== Staphylococcus aureus Putative pyridoxal phosphate-dependent acyltransferase (SAOUHSC_00532) ==

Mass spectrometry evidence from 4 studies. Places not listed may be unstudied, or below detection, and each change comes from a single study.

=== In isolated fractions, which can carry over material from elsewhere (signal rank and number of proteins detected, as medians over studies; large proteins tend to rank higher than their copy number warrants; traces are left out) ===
cultured cells, cell surface [#40 of 750 (1 study)]

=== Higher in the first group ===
A549 cell infection environment vs TSB medium, in ciprofloxacin-resistant Staphylococcus aureus (strain NCTC 8325 background): 1.9x (n=3)
A549 cell infection environment vs TSB medium, in ciprofloxacin-sensitive Staphylococcus aureus (strain NCTC 8325 background): 1.5x (n=3)
monensin-resistant mutant 1 vs susceptible parent strain, in Staphylococcus aureus USA300 JE2 strains grown in Mueller-Hinton broth: 1.5x (n=2)
monensin-resistant mutant 2 vs susceptible parent strain, in Staphylococcus aureus USA300 JE2 strains grown in Mueller-Hinton broth: 1.4x (n=2)
monensin-resistant mutant 3 vs susceptible parent strain, in Staphylococcus aureus USA300 JE2 strains grown in Mueller-Hinton broth: 1.5x (n=2)

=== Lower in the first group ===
TiO2 nanotube surface vs plain 3D-printed titanium surface, in Staphylococcus aureus NCTC 8325 bacteria adhered to 3D-printed Ti-6Al-4V ELI surfaces for 8 h: 1.5x (n=3)